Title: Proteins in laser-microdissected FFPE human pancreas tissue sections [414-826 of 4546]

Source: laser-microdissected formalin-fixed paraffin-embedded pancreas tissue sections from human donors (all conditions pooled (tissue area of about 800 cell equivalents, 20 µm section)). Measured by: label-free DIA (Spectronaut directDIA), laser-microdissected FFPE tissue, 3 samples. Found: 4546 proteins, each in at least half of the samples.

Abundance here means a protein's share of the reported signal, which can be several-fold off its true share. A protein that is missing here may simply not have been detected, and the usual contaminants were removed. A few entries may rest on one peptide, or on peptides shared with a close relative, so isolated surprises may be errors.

ATP5F1C: 0.041%; NDUFA13: 0.041%; NANS: 0.041%; RPS21: 0.041%; PGD: 0.041%; RAB6A: 0.041%; CTSL: 0.041%; CARHSP1: 0.04%; POTEE: 0.04%; GSTM3: 0.04%.
GSTK1: 0.04%; KHSRP: 0.04%; WDR1: 0.04%; SF3B2: 0.04%; LAMP1: 0.04%; RBMX: 0.04%; IDH1: 0.04%; SNRPA1: 0.04%; SERPINB6: 0.04%; NDUFC2: 0.039%.
PABPN1: 0.039%; PDXDC1: 0.039%; ATP13A1: 0.039%; GFUS: 0.039%; CCT3: 0.039%; SEC23B: 0.039%; ATP6V1A: 0.039%; NDUFA8: 0.039%; PSMA6: 0.039%; GLOD4: 0.039%.
ABHD10: 0.039%; PDIA4: 0.039%; RALA: 0.039%; LAMC1: 0.039%; IGHG1: 0.039%; NDUFB2: 0.039%; CRAT: 0.039%; AOC3: 0.039%; ANXA7: 0.039%; DDX3X: 0.039%.
UGDH: 0.039%; AIFM1: 0.039%; HYOU1: 0.039%; EML1: 0.038%; HSPA4: 0.038%; ORM1: 0.038%; FBL: 0.038%; LMNB1: 0.038%; ACTR3: 0.038%; SNRPD1: 0.038%.
GMDS: 0.038%; RPL23: 0.038%; CALR: 0.038%; PGAM1: 0.038%; DHRS7: 0.038%; ALDH7A1: 0.038%; ACSF3: 0.038%; PSMD10: 0.037%; HSPA1A/HSPA1B: 0.037%; HDGF: 0.037%.
AFG3L2: 0.037%; EIF5A: 0.037%; SORT1: 0.037%; YKT6: 0.037%; RPL18: 0.037%; CKAP4: 0.037%; VDAC2: 0.037%; MLEC: 0.037%; CS: 0.037%; CMBL: 0.037%.
WASF2: 0.037%; ARPC1B: 0.037%; SYNJ2BP: 0.037%; PARK7: 0.036%; NUDT5: 0.036%; EIF3CL/EIF3C: 0.036%; TMEM256: 0.036%; XPO7: 0.036%; AGRN: 0.036%; PSMD11: 0.036%.
SDF2L1: 0.036%; UQCRB: 0.036%; HNRNPM: 0.036%; ACSS1: 0.036%; EIF6: 0.036%; PLEC: 0.036%; ANXA3: 0.035%; RBP1: 0.035%; ARHGDIA: 0.035%; PPP2R1A: 0.035%.
PSMD2: 0.035%; S100A4: 0.035%; DLAT: 0.035%; MTARC2: 0.035%; TUBA4A: 0.035%; EIF3G: 0.035%; RPS28: 0.035%; PPIF: 0.035%; EPRS1: 0.035%; RPS20: 0.035%.
TST: 0.035%; AMBP: 0.035%; PRKDC: 0.035%; CACYBP: 0.035%; SEC24D: 0.035%; AP1B1: 0.035%; PDHA1: 0.035%; LGALS4: 0.035%; ALG13: 0.035%; LMAN1: 0.035%.
SH3BGRL: 0.035%; DYNC1H1: 0.035%; CAPZA2: 0.034%; SEC11C: 0.034%; IVD: 0.034%; SRI: 0.034%; IQGAP2: 0.034%; B4GAT1: 0.034%; DARS1: 0.034%; CPD: 0.034%.
HSPA8: 0.034%; ANPEP: 0.034%; PDLIM5: 0.034%; SSR3: 0.034%; RPEL1/RPE: 0.034%; SETDB2: 0.034%; REXO2: 0.034%; ECHDC1: 0.034%; ETFB: 0.034%; EML4: 0.034%.
TMCO1: 0.034%; TRAPPC1: 0.034%; GRHPR: 0.034%; DPP3: 0.033%; JUP: 0.033%; STT3B: 0.033%; ATP5PB: 0.033%; DDT: 0.033%; SDHA: 0.033%; CTNNA1: 0.033%.
PCCB: 0.033%; ACTN1: 0.033%; LAMB1: 0.033%; RPL28: 0.033%; RBM39: 0.033%; CBR3: 0.033%; MAT2A: 0.033%; PSMB4: 0.033%; UQCRQ: 0.033%; PRKACG: 0.033%.
PSMA7: 0.033%; SART3: 0.033%; HK1: 0.033%; LARP1: 0.033%; TTR: 0.033%; GFM1: 0.033%; NDUFS5: 0.033%; IARS1: 0.033%; ABHD14B: 0.033%; KRT19: 0.033%.
NUTF2: 0.032%; NDUFB11: 0.032%; COX6C: 0.032%; CSAD: 0.032%; RPL17: 0.032%; CANX: 0.032%; EEF1G: 0.032%; XRCC6: 0.032%; UTRN: 0.032%; CDK5RAP3: 0.032%.
ASS1: 0.032%; GSTT1: 0.032%; PDCD4: 0.032%; LAD1: 0.032%; CTNNB1: 0.032%; SRSF7: 0.032%; OGDH: 0.032%; HLA-A: 0.032%; RPS19: 0.032%; COX5A: 0.032%.
TLN1: 0.032%; HSD17B2: 0.032%; OTUB1: 0.032%; OPLAH: 0.032%; CTTN: 0.032%; LMNB2: 0.032%; GIT2: 0.031%; IGHA1/IGHA2: 0.031%; PCNA: 0.031%; S100A9: 0.031%.
RPLP0: 0.031%; DPYSL3: 0.031%; NIT1: 0.031%; TMT1A: 0.031%; NDUFA2: 0.031%; DNM2: 0.031%; EZR: 0.031%; RPS7: 0.031%; HDHD3: 0.031%; COQ6: 0.031%.
MRPS24: 0.031%; PSMC2: 0.031%; CAPNS1: 0.031%; EIF4A3: 0.031%; VAT1: 0.031%; AK3: 0.031%; VRK2: 0.031%; FHAD1: 0.031%; PRKCSH: 0.031%; UGGT1: 0.031%.
ELAVL1: 0.031%; FLAD1: 0.031%; BAG6: 0.03%; ISYNA1: 0.03%; SULT1A1: 0.03%; TGM2: 0.03%; AKR1B1: 0.03%; SCLY: 0.03%; GNG5: 0.03%; ATP5PD: 0.03%.
NUCB2: 0.03%; WRNIP1: 0.03%; NAGK: 0.03%; RPS5: 0.03%; CUZD1: 0.03%; SRSF2: 0.03%; FBN1: 0.03%; NIPSNAP1: 0.03%; PGM2: 0.03%; UQCRC2: 0.03%.
EMILIN1: 0.03%; AOX1: 0.03%; HSP90B2P: 0.03%; CISD2: 0.03%; PPP1R14B: 0.03%; FTL: 0.029%; ITGA6: 0.029%; STARD10: 0.029%; RPS27L: 0.029%; UROD: 0.029%.
TXNDC17: 0.029%; COPB1: 0.029%; TYMP: 0.029%; PPCS: 0.029%; DNPH1: 0.029%; NUMA1: 0.029%; COMMD2: 0.029%; RAB8B: 0.029%; SEC16A: 0.029%; PDLIM1: 0.029%.
SNTB1: 0.029%; NSF: 0.029%; NDUFB10: 0.029%; COPG1: 0.028%; EIF3A: 0.028%; C11orf54: 0.028%; LIN7C: 0.028%; RPS12: 0.028%; EHD3: 0.028%; SYNCRIP: 0.028%.
NDUFS3: 0.028%; HSDL2: 0.028%; ALG1: 0.028%; RAB18: 0.028%; NOMO1: 0.028%; RAP1B: 0.028%; ERO1B: 0.028%; GBE1: 0.028%; RPL35: 0.028%; HPX: 0.028%.
KYAT3: 0.028%; PSMD14: 0.028%; ME2: 0.028%; SUCLG1: 0.028%; MARS1: 0.028%; PRKACA: 0.028%; PRELP: 0.028%; EIF4A1: 0.028%; UCHL3: 0.027%; MYO5C: 0.027%.
RABL6: 0.027%; COTL1: 0.027%; TRAPPC3: 0.027%; DNAJB11: 0.027%; LSM1: 0.027%; SLC25A18/SLC25A22: 0.027%; DHX29: 0.027%; CLTA: 0.027%; OSBP: 0.027%; ACLY: 0.027%.
TRIQK: 0.027%; UBA5: 0.027%; CAPN2: 0.027%; CAT: 0.027%; HIBADH: 0.027%; MVP: 0.027%; AP1G1: 0.027%; TMSB4X: 0.027%; FKBP2: 0.027%; ZYX: 0.027%.
COPG2: 0.027%; MRPL37: 0.027%; PSMF1: 0.027%; NCLN: 0.027%; S100A6: 0.027%; FUBP1: 0.027%; TP53RK: 0.027%; GCDH: 0.027%; HDHD5: 0.027%; VPS4B: 0.027%.
MCCC1: 0.027%; ITIH2: 0.027%; NNT: 0.027%; CPQ: 0.027%; DKC1: 0.027%; DST: 0.027%; EHD4: 0.027%; SRP68: 0.026%; STOML2: 0.026%; PSMD8: 0.026%.
APEH: 0.026%; MYCBP: 0.026%; GOT2: 0.026%; ARPC2: 0.026%; RPL22L1: 0.026%; PRPF19: 0.026%; MCCC2: 0.026%; FAM120A: 0.026%; GPS1: 0.026%; ESD: 0.026%.
RPL39/RPL39P5: 0.026%; LAMA2: 0.026%; RAB27A: 0.026%; HNRNPL: 0.026%; ARCN1: 0.026%; RTCB: 0.026%; PIN1: 0.026%; SORBS2: 0.026%; NUP43: 0.026%; TP53I3: 0.026%.
PYGL: 0.026%; RPL14: 0.026%; VAPA: 0.026%; NDUFS1: 0.026%; CELA2A: 0.025%; PPP2CB/PPP2CA: 0.025%; SARNP: 0.025%; HP: 0.025%; DAD1: 0.025%; BOLA2: 0.025%.
EMC2: 0.025%; ANXA1: 0.025%; UNC119B/UNC119: 0.025%; CHID1: 0.025%; UQCC2: 0.025%; DNPEP: 0.025%; PPP1CB: 0.025%; APEX1: 0.025%; CTBP1: 0.025%; ELAPOR1: 0.025%.
EIF2S2: 0.025%; GAR1: 0.025%; ZNRD2: 0.025%; ACSL1: 0.025%; LXN: 0.025%; IMMT: 0.025%; AUH: 0.025%; PCCA: 0.025%; QDPR: 0.025%; MRPL17: 0.025%.
AHNAK: 0.025%; LNPK: 0.025%; ARPC1A: 0.025%; CYCS: 0.025%; AKAP7: 0.025%; PTER: 0.025%; NDUFB5: 0.025%; ST13: 0.025%; SRSF11: 0.025%; EIF3E: 0.025%.
ALG5: 0.025%; PSMB5: 0.025%; FBLN1: 0.025%; TMEM33: 0.025%; COPS7A: 0.025%; H2AC21: 0.025%; RABL3: 0.025%; SIRT6: 0.025%; IRGQ: 0.025%; PSAT1: 0.025%.
ARF5: 0.025%; TIA1: 0.025%; ACIN1: 0.024%; CHDH: 0.024%; QARS1: 0.024%; EPHX2: 0.024%; PURB: 0.024%; DLST: 0.024%; DPY30: 0.024%; ELOB: 0.024%.
MRPL4: 0.024%; RSL1D1: 0.024%; UFSP2: 0.024%; GSTM2: 0.024%; EBP: 0.024%; NAPRT: 0.024%; STAT3: 0.024%; PDIA6: 0.024%; IGHV3-15/IGHV3-73/IGHV3-72: 0.024%; CTNND1: 0.024%.
ECH1: 0.024%; AIMP1: 0.024%; TMEM109: 0.024%.